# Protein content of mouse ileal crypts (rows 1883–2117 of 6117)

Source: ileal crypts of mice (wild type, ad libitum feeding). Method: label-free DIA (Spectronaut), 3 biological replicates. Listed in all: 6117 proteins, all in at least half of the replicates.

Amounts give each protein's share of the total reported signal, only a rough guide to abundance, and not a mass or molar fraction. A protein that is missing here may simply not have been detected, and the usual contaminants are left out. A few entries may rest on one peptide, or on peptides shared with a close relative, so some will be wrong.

Acbd3 (Golgi resident protein GCP60) [Q8BMP6]: 77 ppm; Myg1 (MYG1 exonuclease) [Q9JK81]: 77 ppm; Eci2 (Enoyl-CoA delta isomerase 2) [Q9WUR2]: 77 ppm; Numb (Protein numb homolog) [Q9QZS3]: 77 ppm; Cnot1 (CCR4-NOT transcription complex subunit 1) [Q6ZQ08]: 77 ppm; Psmc4 (26S proteasome regulatory subunit 6B) [P54775]: 77 ppm; Abhd6 (Monoacylglycerol lipase ABHD6) [Q8R2Y0]: 77 ppm; Eno2 (Gamma-enolase) [P17183]: 77 ppm; Avil (Advillin) [O88398]: 77 ppm; Golga5 (Golgin subfamily A member 5) [Q9QYE6]: 77 ppm; Creb1 (Cyclic AMP-responsive element-binding protein 1) [Q01147]: 77 ppm.
Sting1 (Stimulator of interferon genes protein) [Q3TBT3]: 77 ppm; Ifi35 (Interferon-induced 35 kDa protein homolog) [Q9D8C4]: 77 ppm; Polr2a (DNA-directed RNA polymerase II subunit RPB1) [P08775]: 76 ppm; Mrps25 (Small ribosomal subunit protein mS25) [Q9D125]: 76 ppm; Micos13 (MICOS complex subunit MIC13) [Q8R404]: 76 ppm; Itga2 (Integrin alpha-2) [Q62469]: 76 ppm; Dars2 (Aspartate--tRNA ligase, mitochondrial) [Q8BIP0]: 76 ppm; Ccdc47 (PAT complex subunit CCDC47) [Q9D024]: 76 ppm; Rep15 (Rab15 effector protein) [Q9D7T1]: 76 ppm; Shisa6 (Protein shisa-6) [Q3UH99]: 76 ppm; Cdc73 (Parafibromin) [Q8JZM7]: 76 ppm.
Dbnl (Drebrin-like protein) [Q62418]: 76 ppm; Ppih (Peptidyl-prolyl cis-trans isomerase H) [Q9D868]: 76 ppm; Smpd2 (Sphingomyelin phosphodiesterase 2) [O70572]: 76 ppm; Msra (Mitochondrial peptide methionine sulfoxide reductase) [Q9D6Y7]: 76 ppm; Carmil1 (F-actin-uncapping protein LRRC16A) [Q6EDY6]: 76 ppm; Acy1 (Aminoacylase-1) [Q99JW2]: 76 ppm; Otub1 (Ubiquitin thioesterase OTUB1) [Q7TQI3]: 76 ppm; Tmem205 (Transmembrane protein 205) [Q91XE8]: 76 ppm; Guca2a (Guanylin) [P33680]: 76 ppm; Edf1 (Endothelial differentiation-related factor 1) [Q9JMG1]: 76 ppm; Prpf3 (U4/U6 small nuclear ribonucleoprotein Prp3) [Q922U1]: 76 ppm.
Dap3 (Small ribosomal subunit protein mS29) [Q9ER88]: 75 ppm; Hmgn1 (Non-histone chromosomal protein HMG-14) [P18608]: 75 ppm; Tonsl (Tonsoku-like protein) [Q6NZL6]: 75 ppm; Sdhd (Succinate dehydrogenase [ubiquinone] cytochrome b small subunit, mitochondrial) [Q9CXV1]: 75 ppm; Cstf2 (Cleavage stimulation factor subunit 2) [Q8BIQ5]: 75 ppm; Vkorc1l1 (Vitamin K epoxide reductase complex subunit 1-like protein 1) [Q6TEK5]: 75 ppm; Apoe (Apolipoprotein E) [P08226]: 75 ppm; Ptcd2 (Pentatricopeptide repeat-containing protein 2, mitochondrial) [Q8R3K3]: 75 ppm; Rigi (Antiviral innate immune response receptor RIG-I) [Q6Q899]: 75 ppm; Mtres1 (Mitochondrial transcription rescue factor 1) [Q9CQF4]: 75 ppm; Sgpl1 (Sphingosine-1-phosphate lyase 1) [Q8R0X7]: 75 ppm.
Sema4b (Semaphorin-4B) [Q62179]: 75 ppm; Snx7 (Sorting nexin-7) [Q9CY18]: 75 ppm; Cox20 (Cytochrome c oxidase assembly protein COX20, mitochondrial) [Q9D7J4]: 75 ppm; Abcd3 (ATP-binding cassette sub-family D member 3) [P55096]: 75 ppm; Acot13 (Acyl-coenzyme A thioesterase 13) [Q9CQR4]: 75 ppm; Rxra (Retinoic acid receptor RXR-alpha) [P28700]: 74 ppm; Vnn1 (Pantetheinase) [Q9Z0K8]: 74 ppm; Hibadh (3-hydroxyisobutyrate dehydrogenase, mitochondrial) [Q99L13]: 74 ppm; Dpyd (Dihydropyrimidine dehydrogenase [NADP(+)]) [Q8CHR6]: 74 ppm; Pld3 (5'-3' exonuclease PLD3) [O35405]: 74 ppm; Dynlrb1 (Dynein light chain roadblock-type 1) [P62627]: 74 ppm.
Ndufa3 (NADH dehydrogenase [ubiquinone] 1 alpha subcomplex subunit 3) [Q9CQ91]: 74 ppm; Srsf9 (Serine/arginine-rich splicing factor 9) [Q9D0B0]: 74 ppm; Nadk2 (NAD kinase 2, mitochondrial) [Q8C5H8]: 74 ppm; Aaas (Aladin) [P58742]: 74 ppm; Cpsf7 (Cleavage and polyadenylation specificity factor subunit 7) [Q8BTV2]: 74 ppm; Nup35 (Nucleoporin NUP35) [Q8R4R6]: 74 ppm; Stx17 (Syntaxin-17) [Q9D0I4]: 74 ppm; Gclm (Glutamate--cysteine ligase regulatory subunit) [O09172]: 74 ppm; Gba1 (Lysosomal acid glucosylceramidase) [P17439]: 74 ppm; Utp14a (U3 small nucleolar RNA-associated protein 14 homolog A) [Q640M1]: 74 ppm; Nutf2 (Nuclear transport factor 2) [P61971]: 74 ppm.
Ivns1abp (Influenza virus NS1A-binding protein homolog) [Q920Q8]: 74 ppm; Aars1 (Alanine--tRNA ligase, cytoplasmic) [Q8BGQ7]: 74 ppm; Cyp2s1 (Cytochrome P450 2S1) [Q9DBX6]: 73 ppm; Man2b1 (Lysosomal alpha-mannosidase) [O09159]: 73 ppm; Ugt1a1 (UDP-glucuronosyltransferase 1A1) [Q63886]: 73 ppm; Mark2 (Serine/threonine-protein kinase MARK2) [Q05512]: 73 ppm; Fermt1 (Fermitin family homolog 1) [P59113]: 73 ppm; Dennd11 (DENN domain-containing protein 11) [Q3UHG7]: 73 ppm; Raver1 (Ribonucleoprotein PTB-binding 1) [Q9CW46]: 73 ppm; Cab39 (Calcium-binding protein 39) [Q06138]: 73 ppm; Mrpl58 (Large ribosomal subunit protein mL62) [Q8R035]: 73 ppm.
Gstt2 (Glutathione S-transferase theta-2) [Q61133]: 73 ppm; Rbm8a (RNA-binding protein 8A) [Q9CWZ3]: 73 ppm; Bcas2 (Pre-mRNA-splicing factor SPF27) [Q9D287]: 73 ppm; Boc (Brother of CDO) [Q6AZB0]: 73 ppm; Ube2e1/Ube2e3/Ube2e2 (Ubiquitin-conjugating enzyme E2 E1) [P52482]: 72 ppm; Denr (Density-regulated protein) [Q9CQJ6]: 72 ppm; Sdf4 (45 kDa calcium-binding protein) [Q61112]: 72 ppm; Acot4 (Peroxisomal succinyl-coenzyme A thioesterase) [Q8BWN8]: 72 ppm; Sel1l (Protein sel-1 homolog 1) [Q9Z2G6]: 72 ppm; Htt (Huntingtin) [P42859]: 72 ppm; Ube3a (Ubiquitin-protein ligase E3A) [O08759]: 72 ppm.
Hmbs (Porphobilinogen deaminase) [P22907]: 72 ppm; Med14 (Mediator of RNA polymerase II transcription subunit 14) [A2ABV5]: 72 ppm; Gar1 (H/ACA ribonucleoprotein complex subunit 1) [Q9CY66]: 72 ppm; Arln (Sarcoplasmic/endoplasmic reticulum calcium ATPase regulator ARLN) [Q99M08]: 72 ppm; Nepro (Nucleolus and neural progenitor protein) [Q8R2U2]: 72 ppm; Aurkaip1 (Small ribosomal subunit protein mS38) [Q9DCJ7]: 72 ppm; Nit2 (Omega-amidase NIT2) [Q9JHW2]: 72 ppm; Rbm22 (Pre-mRNA-splicing factor RBM22) [Q8BHS3]: 72 ppm; Cdk2 (Cyclin-dependent kinase 2) [P97377]: 72 ppm; Myo18a (Unconventional myosin-XVIIIa) [Q9JMH9]: 72 ppm; Rab1b (Ras-related protein Rab-1B) [Q9D1G1]: 72 ppm.
Map7 (Ensconsin) [O88735]: 71 ppm; Soat2 (Sterol O-acyltransferase 2) [O88908]: 71 ppm; Inpp5k (Inositol polyphosphate 5-phosphatase K) [Q8C5L6]: 71 ppm; Coro1c (Coronin-1C) [Q9WUM4]: 71 ppm; Gnas (Guanine nucleotide-binding protein G(s) subunit alpha isoforms short) [P63094]: 71 ppm; Mri1 (Methylthioribose-1-phosphate isomerase) [Q9CQT1]: 71 ppm; Rac2 (Ras-related C3 botulinum toxin substrate 2) [Q05144]: 71 ppm; Pak1ip1 (p21-activated protein kinase-interacting protein 1) [Q9DCE5]: 71 ppm; Myo5b (Unconventional myosin-Vb) [P21271]: 71 ppm; Lsm6 (U6 snRNA-associated Sm-like protein LSm6) [P62313]: 71 ppm; Inf2 (Inverted formin-2) [Q0GNC1]: 71 ppm.
Psmd9 (26S proteasome non-ATPase regulatory subunit 9) [Q9CR00]: 71 ppm; Dr1 (Protein Dr1) [Q91WV0]: 71 ppm; Frg1 (Protein FRG1) [P97376]: 71 ppm; Dis3l (DIS3-like exonuclease 1) [Q8C0S1]: 71 ppm; Prodh (Proline dehydrogenase 1, mitochondrial) [Q9WU79]: 71 ppm; Gda (Guanine deaminase) [Q9R111]: 71 ppm; Abhd14b (Putative protein-lysine deacylase ABHD14B) [Q8VCR7]: 71 ppm; Ctnnbl1 (Beta-catenin-like protein 1) [Q9CWL8]: 71 ppm; Hnrnpll (Heterogeneous nuclear ribonucleoprotein L-like) [Q921F4]: 70 ppm; Rala (Ras-related protein Ral-A) [P63321]: 70 ppm; Babam1 (BRISC and BRCA1-A complex member 1) [Q3UI43]: 70 ppm.
Lad1 (Ladinin-1) [P57016]: 70 ppm; Serbp1 (SERPINE1 mRNA-binding protein 1) [Q9CY58]: 70 ppm; Mboat7 (Membrane-bound acylglycerophosphatidylinositol O-acyltransferase MBOAT7) [Q8CHK3]: 70 ppm; Ca12 (Carbonic anhydrase 12) [Q8CI85]: 70 ppm; Atp6v1h (V-type proton ATPase subunit H) [Q8BVE3]: 70 ppm; Rbbp6 (E3 ubiquitin-protein ligase RBBP6) [P97868]: 70 ppm; Tmprss4 (Transmembrane protease serine 4) [Q8VCA5]: 70 ppm; Ppm1g (Protein phosphatase 1G) [Q61074]: 70 ppm; Ldah (Lipid droplet-associated hydrolase) [Q8BVA5]: 70 ppm; Ctbp2 (C-terminal-binding protein 2) [P56546]: 70 ppm; Nup93 (Nuclear pore complex protein Nup93) [Q8BJ71]: 70 ppm.
Ly6e (Lymphocyte antigen 6E) [Q64253]: 70 ppm; Ppp2ca (Serine/threonine-protein phosphatase 2A catalytic subunit alpha isoform) [P63330]: 70 ppm; Hccs (Holocytochrome c-type synthase) [P53702]: 70 ppm; Pdlim7 (PDZ and LIM domain protein 7) [Q3TJD7]: 70 ppm; Rabep2 (Rab GTPase-binding effector protein 2) [Q91WG2]: 70 ppm; Tspan13 (Tetraspanin-13) [Q9D8C2]: 70 ppm; Cyp3a13 (Cytochrome P450 3A13) [Q64464]: 70 ppm; Slc1a5 (Neutral amino acid transporter B(0)) [P51912]: 70 ppm; Elp1 (Elongator complex protein 1) [Q7TT37]: 70 ppm; Pak4 (Serine/threonine-protein kinase PAK 4) [Q8BTW9]: 70 ppm; Skt (Sickle tail protein) [A2AQ25]: 70 ppm.
Fbln5 (Fibulin-5) [Q9WVH9]: 69 ppm; Hdgf (Hepatoma-derived growth factor) [P51859]: 69 ppm; Nedd4 (E3 ubiquitin-protein ligase NEDD4) [P46935]: 69 ppm; Nup43 (Nucleoporin Nup43) [P59235]: 69 ppm; Mbd2 (Methyl-CpG-binding domain protein 2) [Q9Z2E1]: 69 ppm; Spint1 (Kunitz-type protease inhibitor 1) [Q9R097]: 69 ppm; Abcb8 (Mitochondrial potassium channel ATP-binding subunit) [Q9CXJ4]: 69 ppm; Sipa1l2 (Signal-induced proliferation-associated 1-like protein 2) [Q80TE4]: 69 ppm; Chmp3 (Charged multivesicular body protein 3) [Q9CQ10]: 69 ppm; Dnajc7 (DnaJ homolog subfamily C member 7) [Q9QYI3]: 69 ppm; Psip1 (PC4 and SFRS1-interacting protein) [Q99JF8]: 69 ppm.
Acsm3 (Acyl-coenzyme A synthetase ACSM3, mitochondrial) [Q3UNX5]: 69 ppm; Cars1 (Cysteine--tRNA ligase, cytoplasmic) [Q9ER72]: 69 ppm; Timmdc1 (Complex I assembly factor TIMMDC1, mitochondrial) [Q8BUY5]: 69 ppm; Kpna2 (Importin subunit alpha-1) [P52293]: 69 ppm; Hnrnpa0 (Heterogeneous nuclear ribonucleoprotein A0) [Q9CX86]: 69 ppm; Bag1 (BAG family molecular chaperone regulator 1) [Q60739]: 69 ppm; Nudcd2 (NudC domain-containing protein 2) [Q9CQ48]: 69 ppm; Slc33a1 (Acetyl-coenzyme A transporter 1) [Q99J27]: 68 ppm; Scamp2 (Secretory carrier-associated membrane protein 2) [Q9ERN0]: 68 ppm; Ptgr3 (Prostaglandin reductase-3) [Q8BGC4]: 68 ppm; Speg (Striated muscle-specific serine/threonine-protein kinase) [Q62407]: 68 ppm.
Psme3 (Proteasome activator complex subunit 3) [P61290]: 68 ppm; Actl6a (Actin-like protein 6A) [Q9Z2N8]: 68 ppm; Slc10a2 (Ileal sodium/bile acid cotransporter) [P70172]: 68 ppm; Stx5 (Syntaxin-5) [Q8K1E0]: 68 ppm; Myadm (Myeloid-associated differentiation marker) [O35682]: 68 ppm; Smyd5 (Protein-lysine N-trimethyltransferase SMYD5) [Q3TYX3]: 68 ppm; Mpi (Mannose-6-phosphate isomerase) [Q924M7]: 68 ppm; Aqp1 (Aquaporin-1) [Q02013]: 68 ppm; Pdcd10 (Programmed cell death protein 10) [Q8VE70]: 68 ppm; Ier3ip1 (Immediate early response 3-interacting protein 1) [Q9CR20]: 68 ppm; Cda (Cytidine deaminase) [P56389]: 68 ppm.
Pkp3 (Plakophilin-3) [Q9QY23]: 68 ppm; Eif3m (Eukaryotic translation initiation factor 3 subunit M) [Q99JX4]: 68 ppm; Dynll1 (Dynein light chain 1, cytoplasmic) [P63168]: 68 ppm; Msh6 (DNA mismatch repair protein Msh6) [P54276]: 68 ppm; Septin11 (Septin-11) [Q8C1B7]: 68 ppm; Glipr2 (Golgi-associated plant pathogenesis-related protein 1) [Q9CYL5]: 67 ppm; Spryd4 (SPRY domain-containing protein 4) [Q91WK1]: 67 ppm; Ago2 (Protein argonaute-2) [Q8CJG0]: 67 ppm; Efnb1 (Ephrin-B1) [P52795]: 67 ppm; Actg1 (Actin, cytoplasmic 2) [P63260]: 67 ppm; Baiap2l2 (BAR/IMD domain-containing adapter protein 2-like 2) [Q80Y61]: 67 ppm.
Polr3d (DNA-directed RNA polymerase III subunit RPC4) [Q91WD1]: 67 ppm; Naa20 (N-alpha-acetyltransferase 20) [P61600]: 67 ppm; Frmd4b (FERM domain-containing protein 4B) [Q920B0]: 67 ppm; Slc35e1 (Solute carrier family 35 member E1) [Q8CD26]: 67 ppm; Zbtb8os (Protein archease) [Q505B7]: 67 ppm; Mettl8 (tRNA N(3)-cytidine methyltransferase METTL8, mitochondrial) [A2AUU0]: 67 ppm; Serhl (Serine hydrolase-like protein) [Q9EPB5]: 67 ppm; Exosc5 (Exosome complex component RRP46) [Q9CRA8]: 67 ppm; Jpt1 (Jupiter microtubule associated homolog 1) [P97825]: 67 ppm; Rab35 (Ras-related protein Rab-35) [Q6PHN9]: 67 ppm; Nup155 (Nuclear pore complex protein Nup155) [Q99P88]: 67 ppm.
Hk1 (Hexokinase-1) [P17710]: 67 ppm; Sae1 (SUMO-activating enzyme subunit 1) [Q9R1T2]: 67 ppm; Rab17 (Ras-related protein Rab-17) [P35292]: 67 ppm; Nudt5 (ADP-sugar pyrophosphatase) [Q9JKX6]: 67 ppm; Wasl (Actin nucleation-promoting factor WASL) [Q91YD9]: 67 ppm; Polr3c (DNA-directed RNA polymerase III subunit RPC3) [Q9D483]: 67 ppm; Galnt5 (Polypeptide N-acetylgalactosaminyltransferase 5) [Q8C102]: 67 ppm; Rbp2 (Retinol-binding protein 2) [Q08652]: 67 ppm; Kgd4 (Alpha-ketoglutarate dehydrogenase component 4) [Q9CQX8]: 67 ppm; Snx5 (Sorting nexin-5) [Q9D8U8]: 67 ppm; Coro7 (Coronin-7) [Q9D2V7]: 66 ppm.
Slit1 (Slit homolog 1 protein) [Q80TR4]: 66 ppm; Mrps35 (Small ribosomal subunit protein mS35) [Q8BJZ4]: 66 ppm; Arfgap3 (ADP-ribosylation factor GTPase-activating protein 3) [Q9D8S3]: 66 ppm; Pex12 (Peroxisome assembly protein 12) [Q8VC48]: 66 ppm; Smarcb1 (SWI/SNF-related matrix-associated actin-dependent regulator of chromatin subfamily B member 1) [Q9Z0H3]: 66 ppm; Nmt1 (Glycylpeptide N-tetradecanoyltransferase 1) [O70310]: 66 ppm; Ddx49 (Probable ATP-dependent RNA helicase DDX49) [Q4FZF3]: 66 ppm; Pdcd4 (Programmed cell death protein 4) [Q61823]: 66 ppm; Ehd2 (EH domain-containing protein 2) [Q8BH64]: 66 ppm; Mrpl40 (Large ribosomal subunit protein mL40) [Q9Z2Q5]: 66 ppm; Triap1 (TP53-regulated inhibitor of apoptosis 1) [Q9D8Z2]: 66 ppm.
Fancm (Fanconi anemia group M protein homolog) [Q8BGE5]: 66 ppm; Mrps27 (Small ribosomal subunit protein mS27) [Q8BK72]: 66 ppm; Ppie (Peptidyl-prolyl cis-trans isomerase E) [Q9QZH3]: 65 ppm; Vps25 (Vacuolar protein-sorting-associated protein 25) [Q9CQ80]: 65 ppm; Mrpl48 (Large ribosomal subunit protein mL48) [Q8JZS9]: 65 ppm; Amacr (Alpha-methylacyl-CoA racemase) [O09174]: 65 ppm; Cyp24a1 (1,25-dihydroxyvitamin D(3) 24-hydroxylase, mitochondrial) [Q64441]: 65 ppm; Pkp1 (Plakophilin-1) [P97350]: 65 ppm; Atxn7l3b (Ataxin-7-like protein 3B) [Q3UD01]: 65 ppm; Nfyc (Nuclear transcription factor Y subunit gamma) [P70353]: 65 ppm; Scfd1 (Sec1 family domain-containing protein 1) [Q8BRF7]: 65 ppm.
Epb41 (Protein 4.1) [P48193]: 65 ppm; Exosc8 (Exosome complex component RRP43) [Q9D753]: 65 ppm; Naa50 (N-alpha-acetyltransferase 50) [Q6PGB6]: 65 ppm; Tmem165 (Putative divalent cation/proton antiporter TMEM165) [P52875]: 65 ppm.